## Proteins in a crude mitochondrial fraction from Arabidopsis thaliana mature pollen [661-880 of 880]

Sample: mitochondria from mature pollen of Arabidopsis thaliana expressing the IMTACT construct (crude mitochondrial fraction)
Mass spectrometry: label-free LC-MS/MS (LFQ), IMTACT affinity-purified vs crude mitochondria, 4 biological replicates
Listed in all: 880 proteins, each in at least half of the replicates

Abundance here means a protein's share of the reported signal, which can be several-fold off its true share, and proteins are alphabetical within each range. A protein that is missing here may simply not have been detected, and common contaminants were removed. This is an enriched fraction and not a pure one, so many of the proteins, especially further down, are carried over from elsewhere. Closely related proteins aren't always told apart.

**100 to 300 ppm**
gene_or_accession,protein
ABCD1,ABC transporter D family member 1
ABCF1,ABC transporter F family member 1
ABCG31,ABC transporter G family member 31
ACCT2,Acetyl-CoA acetyltransferase 2
APG,Anther-specific proline-rich protein APG
ASP5,"Aspartate aminotransferase, chloroplastic"
AT1G09850.1,xylem bark cysteine peptidase 3
At1g24360,"3-oxoacyl-[acyl-carrier-protein] reductase, chloroplastic"
At1g30710,Berberine bridge enzyme-like 9
AT1G53760,K+-H+ exchange-like protein
At1g57720,Probable elongation factor 1-gamma 2
AT1G65540.3,LETM1-like protein
AT1G79640,Protein kinase superfamily protein
AT2G19880,Nucleotide-diphospho-sugar transferases superfamily protein
At2g21390,Coatomer subunit alpha-2
AT2G36290,alpha/beta-Hydrolases superfamily protein
AT2G43780,cytochrome oxidase assembly protein
At3g15710,Peptidase S24/S26A/S26B/S26C family protein
At3g21400,dynein beta chain%2C ciliary protein
At3g29070,Transmembrane emp24 domain-containing protein p24delta11
AT3G55190.1,alpha/beta-Hydrolases superfamily protein
AT3G57890,Tubulin binding cofactor C domain-containing protein
At4g09750,NAD(P)-binding Rossmann-fold superfamily protein
At4g39110,Probable receptor-like protein kinase At4g39110
At5g14590,"Isocitrate dehydrogenase [NADP], chloroplastic/mitochondrial"
AT5G15910,NAD(P)-binding Rossmann-fold superfamily protein
AT5G19780.1,tubulin alpha-5
B''DELTA,Probable serine/threonine protein phosphatase 2A regulatory subunit B''delta
BIG5,Brefeldin A-inhibited guanine nucleotide-exchange protein 5
BIP1,Heat shock 70 kDa protein BIP1
CBL3,Calcineurin B-like protein 3
CBR1,NADH--cytochrome b5 reductase 1
CML28,Probable calcium-binding protein CML28
CYP19-1,Peptidyl-prolyl cis-trans isomerase CYP19-1
DRP3A,Dynamin-related protein 3A
EXPB5,Expansin-B5
FTSH10,"ATP-dependent zinc metalloprotease FTSH 10, mitochondrial"
FTSH4,"ATP-dependent zinc metalloprotease FTSH 4, mitochondrial"
GC6,Golgin candidate 6
GRF3,14-3-3-like protein GF14 psi
GRF7,14-3-3-like protein GF14 nu
LON1,"Lon protease homolog 1, mitochondrial"
MDC12.19,Protein GET4
MMT1,Methionine S-methyltransferase
MOD1,"Enoyl-[acyl-carrier-protein] reductase [NADH], chloroplastic"
MRF2,MA3 DOMAIN-CONTAINING TRANSLATION REGULATORY FACTOR 2
NDA2,"Internal alternative NAD(P)H-ubiquinone oxidoreductase A2, mitochondrial"
NET2D,Protein NETWORKED 2D
NMT2,Phosphoethanolamine N-methyltransferase 2
NRS/ER,"Bifunctional dTDP-4-dehydrorhamnose 3,5-epimerase/dTDP-4-dehydrorhamnose reductase"
PDR2,Probable manganese-transporting ATPase PDR2
PDX13/PDX11,Pyridoxal 5'-phosphate synthase subunit PDX1.3
PIRL1,Plant intracellular Ras-group-related LRR protein 1
PIRL9,Plant intracellular Ras-group-related LRR protein 9
PMD1,Peroxisomal and mitochondrial division factor 1
POT3,Potassium transporter 3
PYRE-F,Uridine 5'-monophosphate synthase
rbcL,Ribulose bisphosphate carboxylase large chain
ROH1A,Protein ROH1A
RPL32A,Large ribosomal subunit protein eL32z
RPS10B,Small ribosomal subunit protein eS10y
RPS19A/RPS19B,Small ribosomal subunit protein eS19z
SAM2/SAM1,S-adenosylmethionine synthase 2
SEC24A,Protein transport protein SEC24 A
TIF3B1,Eukaryotic translation initiation factor 3 subunit B
TIF3F1,Eukaryotic translation initiation factor 3 subunit F
TIF3I1,Eukaryotic translation initiation factor 3 subunit I
TIM50,Mitochondrial import inner membrane translocase subunit TIM50
TMN4,Transmembrane 9 superfamily member 4
TRX3,Thioredoxin H3
TUBA1,Tubulin alpha-1 chain
UBP1A/UBP1B/UBP1C,Oligouridylate-binding protein 1A
VHA-a2,V-type proton ATPase subunit a2
YchF1,Obg-like ATPase 1

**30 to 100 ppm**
gene_name,protein
AATP2,"ADP,ATP carrier protein 2, chloroplastic"
ABCC5,ABC transporter C family member 5
ABCF4,ABC transporter F family member 4
ACLA-1,ATP-citrate synthase alpha chain protein 1
ADNT1,Mitochondrial adenine nucleotide transporter ADNT1
AGC1-5,Serine/threonine-protein kinase AGC1-5
AKR4C9,"NADPH-dependent aldo-keto reductase, chloroplastic"
AKT6,Potassium channel AKT6
ALA6,Phospholipid-transporting ATPase 6
ANX1,Receptor-like protein kinase ANXUR1
APC1,Calcium-dependent mitochondrial ATP-magnesium/phosphate carrier protein 1
APM1,Aminopeptidase M1
At1g04430,Probable methyltransferase PMT8
At1g05350,Ubiquitin-like modifier-activating enzyme 5
At1g07645,dessication-induced 1VOC superfamily protein
At1g08110,Lactoylglutathione lyase
AT1G16760,kinase with adenine nucleotide alpha hydrolases-like domain-containing protein
AT1G18700,DNAJ heat shock N-terminal domain-containing protein
At1g20970,calponin-like domain protein
At1g47980,desiccation-like protein
At2g03480,Probable methyltransferase PMT5
AT2G07360,SH3 domain-containing protein
AT2G22795,Uncharacterized protein
At2g24370,kinase with adenine nucleotide alpha hydrolases-like domain-containing protein
At2g31490,neuronal acetylcholine receptor subunit alpha-5
AT2G38840,Guanylate-binding family protein
At2g40730,kinase family with ARM repeat domain-containing protein
At2g46300,Late embryogenesis abundant (LEA) hydroxyproline-rich glycoprotein family
At3g03080,Zinc-binding dehydrogenase family protein
At3g19740,P-loop containing nucleoside triphosphate hydrolases superfamily protein
At3g22845,Transmembrane emp24 domain-containing protein p24beta3
AT3G45740,hydrolase family protein / HAD-superfamily protein
AT3G47630,translocator assembly/maintenance protein
AT3G51090,coiled-coil 90B-like protein (DUF1640)
At4g24330,At4g24330
At4g29680,Alkaline-phosphatase-like family protein
AT4G30600,signal recognition particle receptor alpha subunit family protein
AT4G32920,glycine-rich protein
AT4G34310,alpha/beta-Hydrolases superfamily protein
At5g23390,polygalacturonase inhibitor (DUF639)
AT5G35180,ENHANCED DISEASE RESISTANCE protein (DUF1336)
At5g39410,Probable mitochondrial saccharopine dehydrogenase-like oxidoreductase At5g39410
AT5G51260.1,HAD superfamily%2C subfamily IIIB acid phosphatase
At5g57200,Putative clathrin assembly protein At5g57200
At5g64690,neurofilament triplet H protein-like protein
AVPL1/AVPL2,Pyrophosphate-energized membrane proton pump 2
BAS1,"2-Cys peroxiredoxin BAS1, chloroplastic"
BET12,Bet1-like SNARE 1-2
BETAA-AD,Beta-adaptin-like protein A
BGAL11,Beta-galactosidase 11
BPA1,Binding partner of ACD11 1
BTR1,Protein BTR1
CAC2,"Biotin carboxylase, chloroplastic"
CAC3,"Acetyl-coenzyme A carboxylase carboxyl transferase subunit alpha, chloroplastic"
CASP,Protein CASP
CCT1,T-complex protein 1 subunit alpha
CCT6A/CCT6B,T-complex protein 1 subunit zeta 1
CDC48A/CDC48E/CDC48D,Cell division control protein 48 homolog A
CHX13,Cation/H(+) symporter 13
CLPC1,"Chaperone protein ClpC1, chloroplastic"
CML25,Probable calcium-binding protein CML25
COG1,Conserved oligomeric Golgi complex subunit 1
CPN20,"20 kDa chaperonin, chloroplastic"
CRRSP29,Cysteine-rich repeat secretory protein 29
DGK5,Diacylglycerol kinase 5
DRP1B,Phragmoplastin DRP1B
EIF(ISO)4E,Eukaryotic translation initiation factor isoform 4E
EIF(ISO)4G1,Eukaryotic translation initiation factor isoform 4G-1
EIF4G,Eukaryotic translation initiation factor 4G
EPSIN1,Clathrin interactor EPSIN 1
ERDJ2A,DnaJ protein ERDJ2A
EXO70C2,Exocyst complex component EXO70C2
FAAH,Fatty acid amide hydrolase
FBA3,"Fructose-bisphosphate aldolase 3, chloroplastic"
FBA6,"Fructose-bisphosphate aldolase 6, cytosolic"
GAUT9,Probable galacturonosyltransferase 9
GLN1-3,Glutamine synthetase cytosolic isozyme 1-3
HMGB15,High mobility group B protein 15
HSP70-17,Heat shock 70 kDa protein 17
HSP70-6,"Heat shock 70 kDa protein 6, chloroplastic"
HSP90-6,"Heat shock protein 90-6, mitochondrial"
KPNB1,Importin subunit beta-1
LAP2,"Leucine aminopeptidase 2, chloroplastic"
MCCB,"Methylcrotonoyl-CoA carboxylase beta chain, mitochondrial"
MKK5,Mitogen-activated protein kinase kinase 5
MUR1,"GDP-mannose 4,6 dehydratase 2"
ND5,NADH-ubiquinone oxidoreductase chain 5
NET2A,Protein NETWORKED 2A
OASC,"Cysteine synthase, mitochondrial"
PAB4,Polyadenylate-binding protein 4
PAB5,Polyadenylate-binding protein 5
PAM16L2,Mitochondrial import inner membrane translocase subunit PAM16 like 2
PDIL1-4,Protein disulfide isomerase-like 1-4
PGI1,"Glucose-6-phosphate isomerase 1, chloroplastic"
PGK1,"Phosphoglycerate kinase 1, chloroplastic"
PP2AA2,Serine/threonine-protein phosphatase 2A 65 kDa regulatory subunit A beta isoform
PYRD,"Dihydroorotate dehydrogenase (quinone), mitochondrial"
REN1,Rho GTPase-activating protein REN1
RH12/RH6,DEAD-box ATP-dependent RNA helicase 12
RH37,DEAD-box ATP-dependent RNA helicase 37
RPL10C/RPL10B,Large ribosomal subunit protein uL16x
RPL24B/RPL24A,Large ribosomal subunit protein eL24y
RPL28A,Large ribosomal subunit protein eL28z
RPL35AD/RPL35AB/RPL35AC/…,Large ribosomal subunit protein eL33x
RPL4D,Large ribosomal subunit protein uL4y
RPN3A,26S proteasome non-ATPase regulatory subunit 3 homolog A
RPN5B/RPN5A,26S proteasome non-ATPase regulatory subunit 12 homolog B
RPS28A,Small ribosomal subunit protein eS28z/eS28y
RPS7A,Small ribosomal subunit protein eS7z
RPS7B,Small ribosomal subunit protein eS7y
RPT2A/RPT2B,26S proteasome regulatory subunit 4 homolog A
SAR1B,Small COPII coat GTPase SAR1B
SBT1.4,Subtilisin-like protease SBT1.4
SCPL49,Serine carboxypeptidase-like 49
SDP1L,Triacylglycerol lipase SDP1L
SEC10a,Exocyst complex component SEC10a
SEC23F/SEC23E,Protein transport protein SEC23 F
SEC6,Exocyst complex component SEC6
SLY1,SEC1 family transport protein SLY1
SPDSYN1,Spermidine synthase 1
SPH15,S-protein homolog 15
SPP2,Probable sucrose-phosphatase 2
STL2P,SEC12-like protein 2
STT3B,Dolichyl-diphosphooligosaccharide--protein glycosyltransferase subunit STT3B
TBL16,Protein trichome birefringence-like 16
TIF3H1,Eukaryotic translation initiation factor 3 subunit H
TNO1,Trans-Golgi network-localized SYP41-interacting protein 1
TOC132,"Translocase of chloroplast 132, chloroplastic"
TOC34,"Translocase of chloroplast 34, chloroplastic"
TOM40-2,Probable mitochondrial import receptor subunit TOM40-2
TPP2,Tripeptidyl-peptidase 2
TSN2,Ribonuclease TUDOR 2
UGD1,UDP-glucose 6-dehydrogenase 1
UGD4,UDP-glucose 6-dehydrogenase 4
VHA-a1,V-type proton ATPase subunit a1
VHA-E1,V-type proton ATPase subunit E1
VIK,Serine/threonine-protein kinase VIK
VLN2,Villin-2
VSR2,Vacuolar-sorting receptor 2
YSL7,Probable metal-nicotianamine transporter YSL7

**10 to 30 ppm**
gene_or_accession,protein_name
AERO2,Endoplasmic reticulum oxidoreductin-2
AT5G49900,Beta-glucosidase%2C GBA2 type family protein
DRP2A,Dynamin-2A
FIP1,GEM-like protein 1
PEX14,Peroxisomal membrane protein PEX14
UGGT,UDP-glucose:glycoprotein glucosyltransferase